# Zea mays ZEAMMB73_Zm00001d007383 – Alpha-mannosidase

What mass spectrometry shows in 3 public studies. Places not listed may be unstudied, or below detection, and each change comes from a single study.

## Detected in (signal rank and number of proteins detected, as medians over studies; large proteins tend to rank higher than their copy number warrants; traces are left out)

- leaf | no. 580 of 1700 (1 study)
- leaf (Zea mays with Bipolaris maydis) | no. 460 of 680 (1 study)
- callus | no. 990 of 1400 (1 study)